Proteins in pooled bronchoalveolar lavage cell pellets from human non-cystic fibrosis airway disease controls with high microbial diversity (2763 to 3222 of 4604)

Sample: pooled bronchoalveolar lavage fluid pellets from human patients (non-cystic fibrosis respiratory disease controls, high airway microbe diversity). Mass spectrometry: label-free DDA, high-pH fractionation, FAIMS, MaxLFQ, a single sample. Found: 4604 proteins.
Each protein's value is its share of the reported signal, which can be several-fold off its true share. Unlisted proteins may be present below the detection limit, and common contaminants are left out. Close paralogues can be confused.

gene	protein	share (ppm)
MET	Hepatocyte growth factor receptor	23
WDR91	WD repeat-containing protein 91	23
PDLIM4	PDZ and LIM domain protein 4	23
COPS3	COP9 signalosome complex subunit 3	23
NPLOC4	Nuclear protein localization protein 4 homolog	23
STRIP1	Striatin-interacting protein 1	23
PRKRA	Interferon-inducible double-stranded RNA-dependent protein kinase activator A	23
HAX1	HCLS1-associated protein X-1	23
UFD1	Ubiquitin recognition factor in ER-associated degradation protein 1	23
RAB20	Ras-related protein Rab-20	23
STK33	Serine/threonine-protein kinase 33	23
PICK1	PRKCA-binding protein	23
MTCH1	Mitochondrial carrier homolog 1	23
ADD3	Gamma-adducin	23
DIAPH2	Protein diaphanous homolog 2	23
MYO5C	Unconventional myosin-Vc	23
SGPL1	Sphingosine-1-phosphate lyase 1	23
XPO7	Exportin-7	23
PURB	Transcriptional regulator protein Pur-beta	23
IFT22	Intraflagellar transport protein 22 homolog	23
DGLUCY	D-glutamate cyclase, mitochondrial	23
EXOSC6	Exosome complex component MTR3	23
UAP1L1	UDP-N-acetylhexosamine pyrophosphorylase-like protein 1	22
DSG2	Desmoglein-2	22
TNC	Tenascin	22
HK2	Hexokinase-2	22
C2CD5	C2 domain-containing protein 5	22
COQ9	Ubiquinone biosynthesis protein COQ9, mitochondrial	22
PPM1F	Protein phosphatase 1F	22
BPIFA2	BPI fold-containing family A member 2	22
ODAD2	Outer dynein arm-docking complex subunit 2	22
RAB9A	Ras-related protein Rab-9A	22
ABCF2	ATP-binding cassette sub-family F member 2	22
MTA2	Metastasis-associated protein MTA2	22
AGRN	Agrin	22
ARR3	Arrestin-C	22
MAP7	Ensconsin	22
SCRIB	Protein scribble homolog	22
PTPN23	Tyrosine-protein phosphatase non-receptor type 23	22
COQ7	NADPH-dependent 3-demethoxyubiquinone 3-hydroxylase, mitochondrial	22
MAPKAPK3	MAP kinase-activated protein kinase 3	22
NQO2	Ribosyldihydronicotinamide dehydrogenase [quinone]	22
SDSL	Serine dehydratase-like	22
LCMT1	Leucine carboxyl methyltransferase 1	22
HIGD1A	HIG1 domain family member 1A, mitochondrial	22
ABCF3	ATP-binding cassette sub-family F member 3	22
TOR1AIP2	Torsin-1A-interacting protein 2	22
EPB41L1	Band 4.1-like protein 1	22
ZBBX	Zinc finger B-box domain-containing protein 1	22
GNE	Bifunctional UDP-N-acetylglucosamine 2-epimerase/N-acetylmannosamine kinase	22
RPS17	Small ribosomal subunit protein eS17	22
KYAT3	Kynurenine--oxoglutarate transaminase 3	22
STAB1	Stabilin-1	22
PLEK	Pleckstrin	22
GNL1	Guanine nucleotide-binding protein-like 1	22
HSPA4L	Heat shock 70 kDa protein 4L	22
AKR1B1	Aldo-keto reductase family 1 member B1	22
PHKA2	Phosphorylase b kinase regulatory subunit alpha, liver isoform	22
MRPL38	Large ribosomal subunit protein mL38	22
PRG3	Proteoglycan 3	22
PPP1R12A	Protein phosphatase 1 regulatory subunit 12A	22
TRAPPC1	Trafficking protein particle complex subunit 1	22
FAM81B	Protein FAM81B	22
PCTP	Phosphatidylcholine transfer protein	22
ADAM8	Disintegrin and metalloproteinase domain-containing protein 8	22
NCK1	SH2/SH3 adapter protein NCK1	22
PIK3AP1	Phosphoinositide 3-kinase adapter protein 1	22
SNX17	Sorting nexin-17	22
ADA2	Adenosine deaminase 2	22
C2orf81	Uncharacterized protein C2orf81	22
IFIT2	Interferon-induced protein with tetratricopeptide repeats 2	22
DPY30	Protein dpy-30 homolog	22
LAMP3	Lysosome-associated membrane glycoprotein 3	22
NDUFA11	NADH dehydrogenase [ubiquinone] 1 alpha subcomplex subunit 11	22
HSPG2	Basement membrane-specific heparan sulfate proteoglycan core protein	22
ARHGAP17	Rho GTPase-activating protein 17	22
VPS53	Vacuolar protein sorting-associated protein 53 homolog	22
GPS1	COP9 signalosome complex subunit 1	22
CTBS	Di-N-acetylchitobiase	22
WASF2	Actin-binding protein WASF2	22
RPS21	Small ribosomal subunit protein eS21	22
LRSAM1	E3 ubiquitin-protein ligase LRSAM1	22
PADI2	Protein-arginine deiminase type-2	22
MFAP4	Microfibril-associated glycoprotein 4	22
MCM7	DNA replication licensing factor MCM7	22
CNTN6	Contactin-6	22
APOO	MICOS complex subunit MIC26	22
MYO5A	Unconventional myosin-Va	22
LILRB2	Leukocyte immunoglobulin-like receptor subfamily B member 2	22
AGO4	Protein argonaute-4	22
LPCAT2	Lysophosphatidylcholine acyltransferase 2	22
BLOC1S1	Biogenesis of lysosome-related organelles complex 1 subunit 1	22
DNAJB1	DnaJ homolog subfamily B member 1	22
CLIC5	Chloride intracellular channel protein 5	22
DNAJC19	Mitochondrial import inner membrane translocase subunit TIM14	22
ENTPD1	Ectonucleoside triphosphate diphosphohydrolase 1	22
PNN	Pinin	22
WDR35	WD repeat-containing protein 35	22
PSMC5	26S proteasome regulatory subunit 8	22
IFI30	Gamma-interferon-inducible lysosomal thiol reductase	22
SF3B6	Splicing factor 3B subunit 6	22
INPP4B	Inositol polyphosphate 4-phosphatase type II	22
CYTH4	Cytohesin-4	22
TJP3	Tight junction protein ZO-3	22
CARS1	Cysteine--tRNA ligase, cytoplasmic	22
HMGB1	High mobility group protein B1	22
VPS11	Vacuolar protein sorting-associated protein 11 homolog	22
AGL	Glycogen debranching enzyme	22
ACP1	Low molecular weight phosphotyrosine protein phosphatase	22
SOD1	Superoxide dismutase [Cu-Zn]	22
SLC12A6	Solute carrier family 12 member 6	22
GPRC5A	Retinoic acid-induced protein 3	22
MYG1	MYG1 exonuclease	21
CCAR1	Cell division cycle and apoptosis regulator protein 1	21
DGUOK	Deoxyguanosine kinase, mitochondrial	21
MMS19	MMS19 nucleotide excision repair protein homolog	21
PTPN2	Tyrosine-protein phosphatase non-receptor type 2	21
IK	Protein Red	21
DAZAP1	DAZ-associated protein 1	21
EIF2S1	Eukaryotic translation initiation factor 2 subunit 1	21
RBM4	RNA-binding protein 4	21
F8W031	DUF3456 domain-containing protein	21
FYB1	FYN-binding protein 1	21
NMRAL1	NmrA-like family domain-containing protein 1	21
OPLAH	5-oxoprolinase	21
COPG2	Coatomer subunit gamma-2	21
CNOT1	CCR4-NOT transcription complex subunit 1	21
STAT2	Signal transducer and activator of transcription 2	21
SORBS3	Vinexin	21
COMMD9	COMM domain-containing protein 9	21
ATP6AP2	Renin receptor	21
CHP1	Calcineurin B homologous protein 1	21
FKBP5	Peptidyl-prolyl cis-trans isomerase FKBP5	21
SSH3	Protein phosphatase Slingshot homolog 3	21
CPSF7	Cleavage and polyadenylation specificity factor subunit 7	21
AVL9	Late secretory pathway protein AVL9 homolog	21
PARP1	Poly [ADP-ribose] polymerase 1	21
PFAS	Phosphoribosylformylglycinamidine synthase	21
TAB1	TGF-beta-activated kinase 1 and MAP3K7-binding protein 1	21
CPPED1	Serine/threonine-protein phosphatase CPPED1	21
OCRL	Inositol polyphosphate 5-phosphatase OCRL	21
MPC1	Mitochondrial pyruvate carrier 1	21
MRPL11	Large ribosomal subunit protein uL11m	21
ABHD10	Palmitoyl-protein thioesterase ABHD10, mitochondrial	21
IGHV3-15	Immunoglobulin heavy variable 3-15	21
MICU1	Calcium uptake protein 1, mitochondrial	21
AAK1	AP2-associated protein kinase 1	21
BDH1	D-beta-hydroxybutyrate dehydrogenase, mitochondrial	21
APOL3	Apolipoprotein L3	21
SERPINB2	Plasminogen activator inhibitor 2	21
RAB4A	Ras-related protein Rab-4A	21
DNAAF3	Dynein axonemal assembly factor 3	21
ODF2	Outer dense fiber protein 2	21
PPME1	Protein phosphatase methylesterase 1	21
IRAK3	Interleukin-1 receptor-associated kinase 3	21
STK3	Serine/threonine-protein kinase 3	21
FARP1	FERM, ARHGEF and pleckstrin domain-containing protein 1	21
CDK2	Cyclin-dependent kinase 2	21
GRWD1	Glutamate-rich WD repeat-containing protein 1	21
NAPG	Gamma-soluble NSF attachment protein	21
PSTPIP1	Proline-serine-threonine phosphatase-interacting protein 1	21
RGS14	Regulator of G-protein signaling 14	21
ARHGAP26	Rho GTPase-activating protein 26	21
PZP	Pregnancy zone protein	21
BIRC6	Dual E2 ubiquitin-conjugating enzyme/E3 ubiquitin-protein ligase BIRC6	21
FKBP9	Peptidyl-prolyl cis-trans isomerase FKBP9	21
UBA3	NEDD8-activating enzyme E1 catalytic subunit	21
SUPT16H	FACT complex subunit SPT16	21
P4HA1	Prolyl 4-hydroxylase subunit alpha-1	21
TUBGCP2	Gamma-tubulin complex component 2	20
NAT1	Arylamine N-acetyltransferase 1	20
GOLGA2	Golgin subfamily A member 2	20
POLR2C	DNA-directed RNA polymerase II subunit RPB3	20
SIRT5	NAD-dependent protein deacylase sirtuin-5, mitochondrial	20
DOP1B	Protein DOP1B	20
MGLL	Monoglyceride lipase	20
CEP104	Centrosomal protein of 104 kDa	20
CTSL	Procathepsin L	20
SERPINA6	Corticosteroid-binding globulin	20
RAVER1	Ribonucleoprotein PTB-binding 1	20
TBCD	Tubulin-specific chaperone D	20
WDR45B	WD repeat domain phosphoinositide-interacting protein 3	20
ELMO2	Engulfment and cell motility protein 2	20
SELENOF	Selenoprotein F	20
NSDHL	Sterol-4-alpha-carboxylate 3-dehydrogenase, decarboxylating	20
TUBG1	Tubulin gamma-1 chain	20
LSM2	U6 snRNA-associated Sm-like protein LSm2	20
NMI	N-myc-interactor	20
OAT	Ornithine aminotransferase, mitochondrial	20
SEC24A	Protein transport protein Sec24A	20
DHRS1	Dehydrogenase/reductase SDR family member 1	20
UBE3A	Ubiquitin-protein ligase E3A	20
CASP7	Caspase-7	20
CHD4	Chromodomain-helicase-DNA-binding protein 4	20
CCDC47	PAT complex subunit CCDC47	20
GLG1	Golgi apparatus protein 1	20
HMGB3	High mobility group protein B3	20
DVL3	Segment polarity protein dishevelled homolog DVL-3	20
TBC1D13	TBC1 domain family member 13	20
C22orf15	Uncharacterized protein C22orf15	20
KIF2A	Kinesin-like protein KIF2A	20
NISCH	Nischarin	20
EPS15L1	Epidermal growth factor receptor substrate 15-like 1	20
TLR2	Toll-like receptor 2	20
NPL	N-acetylneuraminate lyase	20
VBP1	Prefoldin subunit 3	20
CHMP7	Charged multivesicular body protein 7	20
TRIM26	Tripartite motif-containing protein 26	20
VPS33A	Vacuolar protein sorting-associated protein 33A	20
WDFY3	WD repeat and FYVE domain-containing protein 3	20
PTPMT1	Phosphatidylglycerophosphatase and protein-tyrosine phosphatase 1	20
SCYL1	N-terminal kinase-like protein	20
RHEB	GTP-binding protein Rheb	20
DRG2	Developmentally-regulated GTP-binding protein 2	20
PLGRKT	Plasminogen receptor (KT)	20
PIERCE1	Piercer of microtubule wall 1 protein	20
DAW1	Dynein assembly factor with WD repeat domains 1	20
PARP12	Protein mono-ADP-ribosyltransferase PARP12	20
RSPH10B2	Radial spoke head 10 homolog B2	20
POLD2	DNA polymerase delta subunit 2	20
PSPC1	Paraspeckle component 1	20
USP24	Ubiquitin carboxyl-terminal hydrolase 24	20
PIEZO1	Piezo-type mechanosensitive ion channel component 1	20
EPS8	Epidermal growth factor receptor kinase substrate 8	20
RAF1	RAF proto-oncogene serine/threonine-protein kinase	20
NADK2	NAD kinase 2, mitochondrial	20
BTD	Biotinidase	20
CTPS2	CTP synthase 2	20
ECSIT	Evolutionarily conserved signaling intermediate in Toll pathway, mitochondrial	20
CFAP97	Cilia- and flagella-associated protein 97	20
MTMR14	Phosphatidylinositol-3,5-bisphosphate 3-phosphatase MTMR14	20
XIAP	E3 ubiquitin-protein ligase XIAP	20
CDH5	Cadherin-5	20
LYRM4	LYR motif-containing protein 4	20
AP3D1	AP-3 complex subunit delta-1	20
GORASP2	Golgi reassembly-stacking protein 2	20
DTHD1	Death domain-containing protein 1	20
TRIM56	E3 ubiquitin-protein ligase TRIM56	20
ANKEF1	Ankyrin repeat and EF-hand domain-containing protein 1	20
EHD3	EH domain-containing protein 3	20
NTPCR	Cancer-related nucleoside-triphosphatase	20
PTX3	Pentraxin-related protein PTX3	20
BABAM2	BRISC and BRCA1-A complex member 2	20
CRKL	Crk-like protein	20
SRSF5	Serine/arginine-rich splicing factor 5	20
RPA1	Replication protein A 70 kDa DNA-binding subunit	20
CEP41	Centrosomal protein of 41 kDa	20
TTC21B	Tetratricopeptide repeat protein 21B	20
MTX1	Metaxin-1	20
WDR7	WD repeat-containing protein 7	20
HSPA14	Heat shock 70 kDa protein 14	20
RRM2B	Ribonucleoside-diphosphate reductase subunit M2 B	20
POLR1C	DNA-directed RNA polymerases I and III subunit RPAC1	20
SAA2	Serum amyloid A-2 protein	20
CETP	Cholesteryl ester transfer protein	20
MGMT	Methylated-DNA--protein-cysteine methyltransferase	20
GBP4	Guanylate-binding protein 4	20
UBE2Z	Ubiquitin-conjugating enzyme E2 Z	20
HARS2	Histidine--tRNA ligase, mitochondrial	20
UCHL5	Ubiquitin carboxyl-terminal hydrolase isozyme L5	20
SAE1	SUMO-activating enzyme subunit 1	20
SLFN5	Schlafen family member 5	20
SPACA9	Sperm acrosome-associated protein 9	20
ARFGAP2	ADP-ribosylation factor GTPase-activating protein 2	20
OGFRL1	Opioid growth factor receptor-like protein 1	20
PRKAB1	5'-AMP-activated protein kinase subunit beta-1	20
SRGAP2	SLIT-ROBO Rho GTPase-activating protein 2	20
MAPRE3	Microtubule-associated protein RP/EB family member 3	20
TBC1D10B	TBC1 domain family member 10B	20
MRPL28	Large ribosomal subunit protein bL28m	20
AP5Z1	AP-5 complex subunit zeta-1	20
KDSR	3-ketodihydrosphingosine reductase	19
SEC62	Translocation protein SEC62	19
FAM114A2	Protein FAM114A2	19
SEC13	Protein SEC13 homolog	19
CTBP2	C-terminal-binding protein 2	19
SEC61G	Protein transport protein Sec61 subunit gamma	19
SRSF10	Serine/arginine-rich splicing factor 10	19
OSBPL8	Oxysterol-binding protein-related protein 8	19
GPAA1	GPI-anchor transamidase component GPAA1	19
CFAP126	Protein Flattop	19
AZI2	5-azacytidine-induced protein 2	19
DNAAF4	Dynein axonemal assembly factor 4	19
TPT1	Translationally-controlled tumor protein	19
CTPS1	CTP synthase 1	19
WIPF1	WAS/WASL-interacting protein family member 1	19
SYNE1	Nesprin-1	19
OARD1	ADP-ribose glycohydrolase OARD1	19
STAM2	Signal transducing adapter molecule 2	19
POC1B-GALNT4	Polypeptide N-acetylgalactosaminyltransferase	19
MMP25	Matrix metalloproteinase-25	19
IGKV1D-37	Probable non-functional immunoglobulinn kappa variable 1D-37	19
CD5	T-cell surface glycoprotein CD5	19
TARS1	Threonine--tRNA ligase 1, cytoplasmic	19
CRP	C-reactive protein	19
REEP5	Receptor expression-enhancing protein 5	19
IFIH1	Interferon-induced helicase C domain-containing protein 1	19
LCN15	Lipocalin-15	19
TBK1	Serine/threonine-protein kinase TBK1	19
NUP214	Nuclear pore complex protein Nup214	19
WDR18	WD repeat-containing protein 18	19
PIP4K2C	Phosphatidylinositol 5-phosphate 4-kinase type-2 gamma	19
SPINT2	Kunitz-type protease inhibitor 2	19
NEBL	Nebulette	19
TMEM63A	Mechanosensitive cation channel TMEM63A	19
PPP1R18	Phostensin	19
GSPT1	Eukaryotic peptide chain release factor GTP-binding subunit ERF3A	19
C11orf16	Uncharacterized protein C11orf16	19
TRAPPC6B	Trafficking protein particle complex subunit 6B	19
SPAG9	C-Jun-amino-terminal kinase-interacting protein 4	19
SPATA6	Spermatogenesis-associated protein 6	19
RILP	Rab-interacting lysosomal protein	19
NUDT3	Diphosphoinositol polyphosphate phosphohydrolase 1	19
ANKRD65	Ankyrin repeat domain-containing protein 65	19
SUPT6H	Transcription elongation factor SPT6	19
HIP1	Huntingtin-interacting protein 1	19
TBC1D4	TBC1 domain family member 4	19
LST1	Leukocyte-specific transcript 1 protein	19
NUP54	Nucleoporin p54	19
DHRSX	Polyprenol dehydrogenase	19
ACSL4	Long-chain-fatty-acid--CoA ligase 4	19
BASP1	Brain acid soluble protein 1	19
FARSA	Phenylalanine--tRNA ligase alpha subunit	19
UBE2I	SUMO-conjugating enzyme UBC9	19
ZFYVE1	Zinc finger FYVE domain-containing protein 1	19
MAIP1	m-AAA protease-interacting protein 1, mitochondrial	19
PPIF	Peptidyl-prolyl cis-trans isomerase F, mitochondrial	19
LGALS7	Galectin-7	19
SEC24B	Protein transport protein Sec24B	19
SELPLG	P-selectin glycoprotein ligand 1	19
MMP14	Matrix metalloproteinase-14	19
CGN	Cingulin	19
TMED2	Transmembrane emp24 domain-containing protein 2	19
NDUFA8	NADH dehydrogenase [ubiquinone] 1 alpha subcomplex subunit 8	19
RPS15	Small ribosomal subunit protein uS19	19
FAM114A1	Protein NOXP20	19
CCDC57	Coiled-coil domain-containing protein 57	19
LRCH3	DISP complex protein LRCH3	19
SRSF9	Serine/arginine-rich splicing factor 9	19
MAP4	Microtubule-associated protein 4	19
QPCT	Glutaminyl-peptide cyclotransferase	19
MRPL23	Large ribosomal subunit protein uL23m	19
SGSH	N-sulphoglucosamine sulphohydrolase	19
GTF2I	General transcription factor II-I	19
NDUFS6	NADH dehydrogenase [ubiquinone] iron-sulfur protein 6, mitochondrial	19
NAGA	Alpha-N-acetylgalactosaminidase	19
UACA	Uveal autoantigen with coiled-coil domains and ankyrin repeats	19
ABCB7	Iron-sulfur clusters transporter ABCB7, mitochondrial	19
IGBP1	Immunoglobulin-binding protein 1	19
IGKV2-30	Immunoglobulin kappa variable 2-30	19
PNPT1	Polyribonucleotide nucleotidyltransferase 1, mitochondrial	19
IRS2	Insulin receptor substrate 2	19
NUP35	Nucleoporin NUP35	19
BBS1	BBSome complex member BBS1	19
DNPH1	5-hydroxymethyl-dUMP N-hydrolase	19
MBD4	Methyl-CpG-binding domain protein 4	19
RER1	Protein RER1	19
UBE2G2	Ubiquitin-conjugating enzyme E2 G2	19
EIF3K	Eukaryotic translation initiation factor 3 subunit K	19
IGLV8-61	Immunoglobulin lambda variable 8-61	19
GDI1	Rab GDP dissociation inhibitor alpha	19
NT5C	5'(3')-deoxyribonucleotidase, cytosolic type	19
HNRNPDL	Heterogeneous nuclear ribonucleoprotein D-like	19
DIS3	Exosome complex exonuclease RRP44	19
NIT1	Deaminated glutathione amidase	19
PPIH	Peptidyl-prolyl cis-trans isomerase H	19
HAGH	Hydroxyacylglutathione hydrolase, mitochondrial	19
PPIL6	Probable inactive peptidyl-prolyl cis-trans isomerase-like 6	19
DDAH2	Putative hydrolase DDAH2	19
SDR39U1	Epimerase family protein SDR39U1	19
RBM38	RNA-binding protein 38	19
OSBPL9	Oxysterol-binding protein-related protein 9	19
SEH1L	Nucleoporin SEH1	19
RCN1	Reticulocalbin-1	19
NEMF	Ribosome quality control complex subunit NEMF	19
SDC4	Syndecan-4	19
IGHD	Immunoglobulin heavy constant delta	19
ZNF185	Zinc finger protein 185	19
MRPL20	Large ribosomal subunit protein bL20m	19
FAU	Ubiquitin-like FUBI-ribosomal protein eS30 fusion protein	19
SMAP2	Stromal membrane-associated protein 2	19
SLC35F6	Solute carrier family 35 member F6	19
FYCO1	FYVE and coiled-coil domain-containing protein 1	19
ECM1	Extracellular matrix protein 1	19
SERPINA5	Plasma serine protease inhibitor	19
RAB29	Ras-related protein Rab-7L1	18
PPP2R5D	Serine/threonine-protein phosphatase 2A 56 kDa regulatory subunit delta isoform	18
BUD31	Protein BUD31 homolog	18
GFM2	Ribosome-releasing factor 2, mitochondrial	18
POLR2A	DNA-directed RNA polymerase II subunit RPB1	18
MTHFD1L	Monofunctional C1-tetrahydrofolate synthase, mitochondrial	18
SNX15	Sorting nexin-15	18
MRPL1	Large ribosomal subunit protein uL1m	18
TMBIM1	Protein lifeguard 3	18
SP100	Nuclear autoantigen Sp-100	18
MRPL39	Large ribosomal subunit protein mL39	18
PAK1	Serine/threonine-protein kinase PAK 1	18
FRK	Tyrosine-protein kinase FRK	18
PTGES2	Prostaglandin E synthase 2	18
RFTN1	Raftlin	18
UBAC1	Ubiquitin-associated domain-containing protein 1	18
TIPRL	TIP41-like protein	18
ELP3	Elongator complex protein 3	18
CHKB	Choline/ethanolamine kinase	18
SLC25A40	Mitochondrial glutathione transporter SLC25A40	18
MADD	MAP kinase-activating death domain protein	18
DDX27	Probable ATP-dependent RNA helicase DDX27	18
HSDL1	Inactive hydroxysteroid dehydrogenase-like protein 1	18
CRK	Adapter molecule crk	18
CNTRL	Centriolin	18
SHARPIN	Sharpin	18
SON	Protein SON	18
IFIT5	Interferon-induced protein with tetratricopeptide repeats 5	18
AKT1	RAC-alpha serine/threonine-protein kinase	18
CRISP3	Cysteine-rich secretory protein 3	18
ALDH5A1	Succinate-semialdehyde dehydrogenase, mitochondrial	18
GBP5	Guanylate-binding protein 5	18
STEAP4	Metalloreductase STEAP4	18
STX6	Syntaxin-6	18
PUDP	Pseudouridine-5'-phosphatase	18
ABCD1	ATP-binding cassette sub-family D member 1	18
CDK11B	Cyclin-dependent kinase 11B	18
PRPF31	U4/U6 small nuclear ribonucleoprotein Prp31	18
LRRN4	Leucine-rich repeat neuronal protein 4	18
YARS2	Tyrosine--tRNA ligase, mitochondrial	18
ITPK1	Inositol-tetrakisphosphate 1-kinase	18
ARFGAP3	ADP-ribosylation factor GTPase-activating protein 3	18
GALNT6	Polypeptide N-acetylgalactosaminyltransferase 6	18
RAB27B	Ras-related protein Rab-27B	18
IFI35	Interferon-induced 35 kDa protein	18
CMIP	C-Maf-inducing protein	18
NRDC	Nardilysin	18
LSR	Lipolysis-stimulated lipoprotein receptor	18
PPP3CA	Protein phosphatase 3 catalytic subunit alpha	18
AMPD2	AMP deaminase 2	18
VPS41	Vacuolar protein sorting-associated protein 41 homolog	18
GOLPH3L	Golgi phosphoprotein 3-like	18
TRIP11	Thyroid receptor-interacting protein 11	18
COX20	Cytochrome c oxidase assembly protein COX20, mitochondrial	18
LMO7	LIM domain only protein 7	18
PSMB2	Proteasome subunit beta type-2	18
GOLGA3	Golgin subfamily A member 3	18
VMO1	Vitelline membrane outer layer protein 1 homolog	18
ENDOD1	Endonuclease domain-containing 1 protein	18
PLAUR	Urokinase plasminogen activator surface receptor	18
BBS4	BBSome complex member BBS4	18
USP7	Ubiquitin carboxyl-terminal hydrolase 7	18
DEK	Protein DEK	18
ERGIC2	Endoplasmic reticulum-Golgi intermediate compartment protein 2	18
CPSF3	Cleavage and polyadenylation specificity factor subunit 3	18
VPS13A	Intermembrane lipid transfer protein VPS13A	18
MKRN2	E3 ubiquitin-protein ligase makorin-2	18
UBXN4	UBX domain-containing protein 4	18
H0YC42	Tumor protein D52	18
GALC	Galactocerebrosidase	18
IGHV3-53	Immunoglobulin heavy variable 3-53	18
ZNG1B	Zinc-regulated GTPase metalloprotein activator 1B	18
SNW1	SNW domain-containing protein 1	18
C7orf57	Uncharacterized protein C7orf57	18
NFKB2	Nuclear factor NF-kappa-B p100 subunit	18